## Rattus norvegicus Swap70, Switching B-cell complex subunit SWAP70

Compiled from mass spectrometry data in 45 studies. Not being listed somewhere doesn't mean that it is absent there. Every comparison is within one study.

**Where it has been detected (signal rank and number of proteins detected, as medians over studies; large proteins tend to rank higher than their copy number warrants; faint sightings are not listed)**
• neurointermediate lobe of pituitary	#630 of 7400 (2 studies, 520 to 750)
• atrial cardiomyocytes	#580 of 4400 (1 study)
• kidney	#1600 of 6200 (4 studies, 1200 to 2000)
• RCS cells	#1200 of 3400 (1 study)
• submandibular gland	#1500 of 4700 (1 study)
• oligodendrocyte precursor cells	#1400 of 3400 (1 study)
• trigeminal ganglion	#1700 of 4800 (1 study)
• kidney tubules	#1900 of 5900 (1 study)
• liver	#1500 of 3700 (7 studies, 1100 to 2000)
• primitive heart tube	#2100 of 7100 (1 study)
• heart	#1900 of 5500 (4 studies, 1400 to 2500)
• glomerulus	#2000 of 6200 (1 study)
• NR8383 cells	#2000 of 6000 (1 study)
• right atrium	#2000 of 5700 (1 study)
• lung	#2300 of 7600 (2 studies, 2000 to 2600)
• left atrium	#2000 of 5600 (1 study)
• astrocytes	#1700 of 3700 (1 study)
• hippocampus	#2400 of 6800 (4 studies, 1300 to 4800)
• heart primordium	#2500 of 7200 (1 study)
• cardiomyocytes	#2100 of 4700 (2 studies, 2000 to 2200)
• skeletal muscle	#1800 of 3400 (1 study)
• thymus	#1900 of 3800 (1 study)
• primary hepatocytes	#1500 of 2200 (1 study)
• right ventricle	#2400 of 5300 (1 study)
• left ventricle	#2400 of 5400 (1 study)
• heart left ventricle	#2000 of 3600 (2 studies, 1500 to 2600)
• PC12 cells	#2200 of 3900 (1 study)
• nucleus accumbens	#2700 of 5900 (2 studies, 2500 to 3000)
• Sertoli cells	#2700 of 4400 (1 study)
• R28 cells	#2700 of 4200 (1 study)
• frontal cortex	#3200 of 5800 (2 studies, 3100 to 3300)
• spinal cord	#3700 of 7100 (1 study)
• medial prefrontal cortex	#3000 of 4500 (1 study)
• bone marrow mesenchymal stromal cells	#3900 of 7300 (1 study)
• INS-1E cells	#5400 of 10000 (1 study)

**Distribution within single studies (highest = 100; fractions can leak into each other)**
• kidney 100, skeletal muscle 96, lung 59, testis 27
• fractions of INS-1E cells: cytoplasm 100, whole 26

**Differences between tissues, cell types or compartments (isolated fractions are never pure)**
• Rattus norvegicus INS-1E cells | cytoplasm vs total lysate | 2.9× higher (n=3)
• Rattus norvegicus | lung vs kidney | 1.8× lower (n=4)
• Rattus norvegicus | testis vs kidney | 3.4× lower (n=4)